## Tmem63c – Osmosensitive cation channel TMEM63C, Mus musculus [Q8CBX0]

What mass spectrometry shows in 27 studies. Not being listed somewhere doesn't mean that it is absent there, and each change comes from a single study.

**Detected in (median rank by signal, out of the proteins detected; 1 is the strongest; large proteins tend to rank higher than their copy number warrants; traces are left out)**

  nucleus accumbens; rank 2000 of 5400 (1 study)
  primary neurons; rank 2800 of 9200 (1 study)
  dorsal root ganglion; rank 3300 of 7900 (3 studies, 2700 to 3900)
  cortex; rank 3500 of 6700 (1 study)
  brain; rank 3600 of 6800 (8 studies, middle half 2200 to 5100)
  striatum; rank 3700 of 7200 (2 studies, 3500 to 3900)
  thalamus; rank 4200 of 8800 (1 study)
  prefrontal cortex; rank 3600 of 6200 (1 study)
  hippocampus; rank 4100 of 7000 (2 studies, 3600 to 4600)
  cerebral cortex; rank 4400 of 7100 (4 studies, 2900 to 5400)
  hypothalamus; rank 4400 of 6700 (2 studies, 4300 to 4500)
  pancreatic islets; rank 5000 of 8500 (2 studies, 4500 to 5500)
  MIN6 cells; rank 5600 of 8300 (1 study)

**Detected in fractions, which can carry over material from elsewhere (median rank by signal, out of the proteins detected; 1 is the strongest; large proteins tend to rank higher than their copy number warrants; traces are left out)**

  brain, extracellular vesicles; rank 730 of 3700 (1 study)

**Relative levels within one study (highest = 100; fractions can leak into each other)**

  dorsal root ganglion 100, dorsal spinal cord 32, sciatic nerve 18

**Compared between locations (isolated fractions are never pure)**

  Mus musculus; dorsal spinal cord vs dorsal root ganglia: 3.1x lower (n=6)